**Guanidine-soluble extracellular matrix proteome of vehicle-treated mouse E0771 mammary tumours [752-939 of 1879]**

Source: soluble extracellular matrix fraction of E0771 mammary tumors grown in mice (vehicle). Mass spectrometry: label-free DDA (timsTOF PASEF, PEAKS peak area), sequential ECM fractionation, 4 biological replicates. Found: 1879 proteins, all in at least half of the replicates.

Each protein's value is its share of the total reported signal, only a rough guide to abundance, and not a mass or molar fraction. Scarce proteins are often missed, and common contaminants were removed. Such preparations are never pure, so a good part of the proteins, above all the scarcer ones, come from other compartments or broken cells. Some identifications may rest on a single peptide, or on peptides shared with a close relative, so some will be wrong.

752. Hnrnpul1 – Heterogeneous nuclear ribonucleoprotein U-like protein 1 | 25 ppm, known location: nucleus
753. Rpl35 – Large ribosomal subunit protein uL29 | 25 ppm, known location: cytoplasm
754. Cdc42bpb – Serine/threonine-protein kinase MRCK beta | 25 ppm, known location: cytoplasm and cell membrane
755. Mif – Macrophage migration inhibitory factor | 25 ppm, known location: secreted and cytoplasm
756. Hook3 – Protein Hook homolog 3 | 25 ppm, known location: cytoplasm and cytoskeleton
757. Ess2 – Splicing factor ESS-2 homolog | 25 ppm, known location: nucleus
758. Aebp1 – Adipocyte enhancer-binding protein 1 | 25 ppm, known location: secreted and cytoplasm
759. Tubb1 – Tubulin beta-1 chain | 25 ppm, known location: cytoplasm and cytoskeleton
760. Smc4 – Structural maintenance of chromosomes protein 4 | 25 ppm, known location: nucleus and cytoplasm
761. Fxr2 – RNA-binding protein FXR2 | 25 ppm, known location: cytoplasm and cytoplasmic ribonucleoprotein granule
762. Smtn – Smoothelin | 24 ppm, known location: cytoplasm and cytoskeleton
763. Rpl10a – Large ribosomal subunit protein uL1 | 24 ppm, known location: cytoplasm
764. Dab2 – Disabled homolog 2 | 24 ppm, known location: cytoplasmic vesicle and clathrin-coated vesicle membrane
765. Ccar2 – Cell cycle and apoptosis regulator protein 2 | 24 ppm, known location: nucleus and cytoplasm
766. Srsf9 – Serine/arginine-rich splicing factor 9 | 24 ppm, known location: nucleus
767. F2 – Prothrombin | 24 ppm
768. Smarca5 – SWI/SNF-related matrix-associated actin-dependent regulator of chromatin subfamily A member 5 | 24 ppm, known location: nucleus and chromosome
769. Ndufs3 – NADH dehydrogenase [ubiquinone] iron-sulfur protein 3, mitochondrial | 24 ppm, known location: mitochondrion
770. Smn1 – Survival motor neuron protein | 24 ppm, known location: nucleus and gem
771. Snrpd1 – Small nuclear ribonucleoprotein Sm D1 | 24 ppm, known location: cytoplasm and cytosol
772. Poldip3 – Polymerase delta-interacting protein 3 | 24 ppm, known location: nucleus and cytoplasm
773. Prdx4 – Peroxiredoxin-4 | 24 ppm, known location: cytoplasm and endoplasmic reticulum
774. H1-3 – Histone H1.3 | 24 ppm, known location: nucleus and chromosome
775. Hsd17b10 – 3-hydroxyacyl-CoA dehydrogenase type-2 | 24 ppm, known location: mitochondrion
776. Igfbp4 – Insulin-like growth factor-binding protein 4 | 24 ppm, known location: secreted
777. Sf3b5 – Splicing factor 3B subunit 5 | 24 ppm, known location: nucleus
778. Colgalt1 – Procollagen galactosyltransferase 1 | 24 ppm, known location: endoplasmic reticulum
779. Cbx5 – Chromobox protein homolog 5 | 24 ppm, known location: nucleus and chromosome
780. Aco2 – Aconitate hydratase, mitochondrial | 23 ppm, known location: mitochondrion
781. Hp1bp3 – Heterochromatin protein 1-binding protein 3 | 23 ppm, known location: nucleus and chromosome
782. Eif3i – Eukaryotic translation initiation factor 3 subunit I | 23 ppm, known location: cytoplasm
783. Cfh – Complement factor H | 23 ppm, known location: secreted
784. Tmf1 – TATA element modulatory factor | 23 ppm, known location: cytoplasm and nucleus
785. Fosl2 – Fos-related antigen 2 | 23 ppm, known location: nucleus
786. Slc3a2 – Amino acid transporter heavy chain SLC3A2 | 23 ppm, known location: apical cell membrane and cell membrane
787. Wbp11 – WW domain-binding protein 11 | 23 ppm, known location: nucleus and cytoplasm
788. Atp5f1c – ATP synthase F(1) complex subunit gamma, mitochondrial | 23 ppm, known location: mitochondrion
789. Mrpl24 – Large ribosomal subunit protein uL24m | 23 ppm, known location: mitochondrion
790. Smc2 – Structural maintenance of chromosomes protein 2 | 23 ppm, known location: nucleus and cytoplasm
791. Copb2 – Coatomer subunit beta' | 23 ppm, known location: cytoplasm and cytosol
792. Cyc1 – Cytochrome c1, heme protein, mitochondrial | 23 ppm, known location: mitochondrion
793. Arhgap6 – Rho GTPase-activating protein 6 | 23 ppm, known location: cytoplasm
794. Cdr2l – Cerebellar degeneration-related protein 2-like | 23 ppm
795. Cit – Citron Rho-interacting kinase | 23 ppm, known location: cytoplasm
796. P4ha1 – Prolyl 4-hydroxylase subunit alpha-1 | 23 ppm, known location: endoplasmic reticulum
797. Aprt – Adenine phosphoribosyltransferase | 23 ppm, known location: cytoplasm
798. Uggt1 – UDP-glucose:glycoprotein glucosyltransferase 1 | 23 ppm, known location: endoplasmic reticulum
799. Crmp1 – Dihydropyrimidinase-related protein 1 | 23 ppm, known location: cytoplasm and cytoskeleton
800. Senp3 – Sentrin-specific protease 3 | 23 ppm, known location: nucleus and nucleolus
801. Casc3 – Protein CASC3 | 23 ppm, known location: cytoplasm and perinuclear region
802. Ddx54 – ATP-dependent RNA helicase DDX54 | 22 ppm, known location: nucleus and nucleolus
803. Mcm4 – DNA replication licensing factor MCM4 | 22 ppm, known location: nucleus and chromosome
804. Apoa4 – Apolipoprotein A-IV | 22 ppm, known location: secreted
805. Dnajc11 – DnaJ homolog subfamily C member 11 | 22 ppm, known location: mitochondrion
806. Mbd2 – Methyl-CpG-binding domain protein 2 | 22 ppm, known location: nucleus and chromosome
807. Synpo – Synaptopodin | 22 ppm, known location: cytoplasm and cytoskeleton
808. Dctn1 – Dynactin subunit 1 | 22 ppm, known location: cytoplasm and cytoskeleton
809. Syne3 – Nesprin-3 | 22 ppm, known location: nucleus and rough endoplasmic reticulum
810. Las1l – Ribosomal biogenesis protein LAS1L | 22 ppm, known location: nucleus and nucleolus
811. Lbr – Delta(14)-sterol reductase LBR | 22 ppm, known location: nucleus and cytoplasm
812. Sf1 – Splicing factor 1 | 22 ppm, known location: nucleus
813. Hmgn5 – High mobility group nucleosome-binding domain-containing protein 5 | 22 ppm, known location: nucleus
814. S100a6 – Protein S100-A6 | 22 ppm, known location: nucleus and cytoplasm
815. Klc1 – Kinesin light chain 1 | 22 ppm, known location: cell projection and growth cone
816. Crip1 – Cysteine-rich protein 1 | 22 ppm
817. Clns1a – Methylosome subunit pICln | 22 ppm, known location: cytoplasm and cytosol
818. Ndufs8 – NADH dehydrogenase [ubiquinone] iron-sulfur protein 8, mitochondrial | 22 ppm, known location: mitochondrion
819. Gspt1 – Eukaryotic peptide chain release factor GTP-binding subunit ERF3A | 22 ppm
820. Pdlim1 – PDZ and LIM domain protein 1 | 22 ppm, known location: cytoplasm and cytoskeleton
821. Znf281 – Zinc finger protein 281 | 22 ppm, known location: nucleus
822. Ube2v1 – Ubiquitin-conjugating enzyme E2 variant 1 | 22 ppm, known location: nucleus
823. Mbnl1 – Muscleblind-like protein 1 | 22 ppm, known location: nucleus and cytoplasm
824. Rac1 – Ras-related C3 botulinum toxin substrate 1 | 22 ppm, known location: cell membrane and melanosome
825. Ndrg1 – Protein NDRG1 | 22 ppm, known location: cytoplasm and cytosol
826. Efhd2 – EF-hand domain-containing protein D2 | 21 ppm, known location: membrane raft
827. Txlna – Alpha-taxilin | 21 ppm
828. Ostm1 – Osteopetrosis-associated transmembrane protein 1 | 21 ppm, known location: lysosome
829. Nfkb1 – Nuclear factor NF-kappa-B p105 subunit | 21 ppm, known location: cytoplasm and nucleus
830. Paf1 – RNA polymerase II-associated factor 1 homolog | 21 ppm, known location: nucleus
831. Akr1b1 – Aldo-keto reductase family 1 member B1 | 21 ppm, known location: cytoplasm
832. Acot7 – Cytosolic acyl coenzyme A thioester hydrolase | 21 ppm, known location: cytoplasm and cytosol
833. Afdn – Afadin | 21 ppm, known location: cell junction and adherens junction
834. Ndufab1 – Acyl carrier protein, mitochondrial | 21 ppm, known location: mitochondrion
835. Smarce1 – SWI/SNF-related matrix-associated actin-dependent regulator of chromatin subfamily E member 1 | 21 ppm, known location: nucleus
836. Cetn3 – Centrin-3 | 21 ppm, known location: cytoplasm and cytoskeleton
837. Pdxdc1 – Pyridoxal-dependent decarboxylase domain-containing protein 1 | 21 ppm
838. Vars1 – Valine--tRNA ligase | 21 ppm
839. Suclg1 – Succinate--CoA ligase [ADP/GDP-forming] subunit alpha, mitochondrial | 21 ppm, known location: mitochondrion
840. Rps10 – Small ribosomal subunit protein eS10 | 21 ppm, known location: cytoplasm and nucleus
841. Ddx6 – Probable ATP-dependent RNA helicase DDX6 | 21 ppm, known location: cytoplasm and p-body
842. Snu13 – NHP2-like protein 1 | 21 ppm, known location: nucleus and nucleolus
843. Rbm15 – RNA-binding protein 15 | 21 ppm, known location: nucleus and nucleoplasm
844. Stk10 – Serine/threonine-protein kinase 10 | 21 ppm, known location: cell membrane
845. Brd2 – Bromodomain-containing protein 2 | 20 ppm, known location: nucleus and chromosome
846. Rpl35a – Large ribosomal subunit protein eL33 | 20 ppm, known location: cytoplasm
847. Cdc5l – Cell division cycle 5-like protein | 20 ppm, known location: nucleus and cytoplasm
848. Baiap2 – BAR/IMD domain-containing adapter protein 2 | 20 ppm, known location: cytoplasm and membrane
849. Actn1 – Alpha-actinin-1 | 20 ppm, known location: cytoplasm and cytoskeleton
850. Atp2a2 – Sarcoplasmic/endoplasmic reticulum calcium ATPase 2 | 20 ppm, known location: endoplasmic reticulum and sarcoplasmic reticulum membrane
851. Iffo2 – Intermediate filament family orphan 2 | 20 ppm
852. Ccdc47 – PAT complex subunit CCDC47 | 20 ppm, known location: endoplasmic reticulum and rough endoplasmic reticulum membrane
853. Cep170 – Centrosomal protein of 170 kDa | 20 ppm, known location: cytoplasm and cytoskeleton
854. Mat2a – S-adenosylmethionine synthase isoform type-2 | 20 ppm
855. Dynll1 – Dynein light chain 1, cytoplasmic | 20 ppm, known location: cytoplasm and cytoskeleton
856. Rmdn3 – Regulator of microtubule dynamics protein 3 | 20 ppm, known location: mitochondrion and cytoplasm
857. Akr1b8 – Aldose reductase-related protein 2 | 19 ppm, known location: cytoplasm
858. Sel1l – Protein sel-1 homolog 1 | 19 ppm, known location: endoplasmic reticulum
859. Mrpl21 – Large ribosomal subunit protein bL21m | 19 ppm, known location: mitochondrion
860. Fth1 – Ferritin heavy chain | 19 ppm, known location: cytoplasm and cytoplasmic vesicle
861. Wnk1 – Serine/threonine-protein kinase WNK1 | 19 ppm, known location: cytoplasm and nucleus
862. Ctcf – Transcriptional repressor CTCF | 19 ppm, known location: nucleus and nucleoplasm
863. Jup – Junction plakoglobin | 19 ppm, known location: cell junction and adherens junction
864. Peak1 – Inactive tyrosine-protein kinase PEAK1 | 19 ppm, known location: cytoplasm and cytoskeleton
865. Atp5po – ATP synthase peripheral stalk subunit OSCP, mitochondrial | 19 ppm, known location: mitochondrion
866. Ctbp1 – C-terminal-binding protein 1 | 19 ppm, known location: cytoplasm and nucleus
867. Sh3gl1 – Endophilin-A2 | 19 ppm, known location: cytoplasm and early endosome membrane
868. Pml – Protein PML | 19 ppm, known location: nucleus and nucleoplasm
869. Coro1a – Coronin-1A | 19 ppm, known location: cytoplasm and cytoskeleton
870. Zfp36l2 – mRNA decay activator protein ZFP36L2 | 19 ppm, known location: nucleus and cytoplasm
871. Arap1 – Arf-GAP with Rho-GAP domain, ANK repeat and PH domain-containing protein 1 | 19 ppm, known location: cytoplasm and Golgi
872. Rbm42 – RNA-binding protein 42 | 19 ppm, known location: nucleus and cytoplasm
873. Tacc3 – Transforming acidic coiled-coil-containing protein 3 | 19 ppm, known location: cytoplasm and cytoskeleton
874. Fam98b – Protein FAM98B | 19 ppm, known location: nucleus and cytoplasm
875. Psma5 – Proteasome subunit alpha type-5 | 19 ppm, known location: cytoplasm and nucleus
876. Cstb – Cystatin-B | 19 ppm, known location: cytoplasm
877. Ctnnd1 – Catenin delta-1 | 18 ppm, known location: cell junction and adherens junction
878. Lars1 – Leucine--tRNA ligase, cytoplasmic | 18 ppm, known location: cytoplasm
879. Polr1c – DNA-directed RNA polymerases I and III subunit RPAC1 | 18 ppm, known location: nucleus and cytoplasm
880. Ahsa1 – Activator of 90 kDa heat shock protein ATPase homolog 1 | 18 ppm, known location: cytoplasm and cytosol
881. Eef1g – Elongation factor 1-gamma | 18 ppm
882. Frmd4a – FERM domain-containing protein 4A | 18 ppm, known location: cytoplasm and cytoskeleton
883. Wdr77 – Methylosome protein WDR77 | 18 ppm, known location: nucleus and cytoplasm
884. Eif3g – Eukaryotic translation initiation factor 3 subunit G | 18 ppm, known location: cytoplasm and nucleus
885. Pgrmc1 – Membrane-associated progesterone receptor component 1 | 18 ppm, known location: microsome membrane and endoplasmic reticulum
886. Pakap – PALM2-AKAP2 fusion protein | 18 ppm, known location: apical cell membrane
887. Nin – Ninein | 18 ppm, known location: cytoplasm and cytoskeleton
888. Mphosph10 – U3 small nucleolar ribonucleoprotein protein MPP10 | 18 ppm, known location: nucleus and nucleolus
889. Sparc – SPARC | 18 ppm, known location: secreted and extracellular space
890. Fnbp4 – Formin-binding protein 4 | 18 ppm
891. Ctps1 – CTP synthase 1 | 18 ppm, known location: cytoplasm and cytosol
892. S100a8 – Protein S100-A8 | 18 ppm, known location: secreted and cytoplasm
893. Igbp1 – Immunoglobulin-binding protein 1 | 18 ppm, known location: cytoplasm
894. Serpina10 – Protein Z-dependent protease inhibitor | 18 ppm, known location: secreted
895. Ofd1 – Centriole and centriolar satellite protein OFD1 | 18 ppm, known location: cytoplasm and cytoskeleton
896. Paics – Bifunctional phosphoribosylaminoimidazole carboxylase/phosphoribosylaminoimidazole succinocarboxamide synthetase | 17 ppm
897. Uba2 – SUMO-activating enzyme subunit 2 | 17 ppm, known location: cytoplasm and nucleus
898. Wdr1 – WD repeat-containing protein 1 | 17 ppm, known location: cytoplasm and cytoskeleton
899. Ifi204 – Interferon-activable protein 204 | 17 ppm, known location: nucleus and nucleolus
900. Smap – Small acidic protein | 17 ppm
901. Creb1 – Cyclic AMP-responsive element-binding protein 1 | 17 ppm, known location: nucleus
902. Scyl1 – N-terminal kinase-like protein | 17 ppm, known location: cytoplasm and cytoskeleton
903. Dnajc2 – DnaJ homolog subfamily C member 2 | 17 ppm, known location: nucleus and cytoplasm
904. B2m – Beta-2-microglobulin | 17 ppm, known location: secreted
905. Capza2 – F-actin-capping protein subunit alpha-2 | 17 ppm
906. Scaf8 – SR-related and CTD-associated factor 8 | 17 ppm, known location: nucleus
907. Ubqln2 – Ubiquilin-2 | 17 ppm, known location: cytoplasm and nucleus
908. Seh1l – Nucleoporin SEH1 | 17 ppm, known location: chromosome and centromere
909. Rbm17 – Splicing factor 45 | 17 ppm, known location: nucleus
910. Psme1 – Proteasome activator complex subunit 1 | 17 ppm
911. Ppp2cb – Serine/threonine-protein phosphatase 2A catalytic subunit beta isoform | 16 ppm, known location: cytoplasm and nucleus
912. Sfxn3 – Sideroflexin-3 | 16 ppm, known location: mitochondrion
913. Ndufv2 – NADH dehydrogenase [ubiquinone] flavoprotein 2, mitochondrial | 16 ppm, known location: mitochondrion
914. Ssr4 – Translocon-associated protein subunit delta | 16 ppm, known location: endoplasmic reticulum
915. Celf1 – CUGBP Elav-like family member 1 | 16 ppm, known location: nucleus and cytoplasm
916. Timm50 – Mitochondrial import inner membrane translocase subunit TIM50 | 16 ppm, known location: mitochondrion
917. Aplp2 – Amyloid beta precursor like protein 2 | 16 ppm, known location: cell membrane and nucleus
918. Cetn2 – Centrin-2 | 16 ppm, known location: cytoplasm and cytoskeleton
919. Stat3 – Signal transducer and activator of transcription 3 | 16 ppm, known location: cytoplasm and nucleus
920. Cebpz – CCAAT/enhancer-binding protein zeta | 16 ppm, known location: nucleus
921. Sec23a – Protein transport protein Sec23A | 16 ppm, known location: cytoplasmic vesicle and copii-coated vesicle membrane
922. Rbms1 – RNA-binding motif, single-stranded-interacting protein 1 | 16 ppm, known location: nucleus
923. Nomo1 – BOS complex subunit NOMO1 | 16 ppm, known location: endoplasmic reticulum
924. Gphn – Gephyrin | 16 ppm, known location: postsynaptic cell membrane and cell membrane
925. Arhgef2 – Rho guanine nucleotide exchange factor 2 | 16 ppm, known location: cytoplasm and cytoskeleton
926. Ythdc1 – YTH domain-containing protein 1 | 16 ppm, known location: nucleus
927. Niban1 – Protein Niban 1 | 16 ppm, known location: cytoplasm and membrane
928. Phldb1 – Pleckstrin homology-like domain family B member 1 | 16 ppm
929. Trafd1 – TRAF-type zinc finger domain-containing protein 1 | 16 ppm
930. Pfkp – ATP-dependent 6-phosphofructokinase, platelet type | 16 ppm, known location: cytoplasm
931. Snrnp40 – U5 small nuclear ribonucleoprotein 40 kDa protein | 16 ppm, known location: nucleus
932. Mtap – S-methyl-5'-thioadenosine phosphorylase | 16 ppm, known location: cytoplasm and nucleus
933. Vwa5a – von Willebrand factor A domain-containing protein 5A | 16 ppm
934. Sun2 – SUN domain-containing protein 2 | 16 ppm, known location: nucleus and endosome membrane
935. Vps37b – Vacuolar protein sorting-associated protein 37B | 16 ppm, known location: late endosome membrane
936. Ebna1bp2 – Probable rRNA-processing protein EBP2 | 16 ppm, known location: nucleus and nucleolus
937. Rcn3 – Reticulocalbin-3 | 16 ppm, known location: endoplasmic reticulum
938. Ctbp2 – C-terminal-binding protein 2 | 16 ppm, known location: nucleus and synapse
939. Gars1 – Glycine--tRNA ligase | 16 ppm, known location: cytoplasm and mitochondrion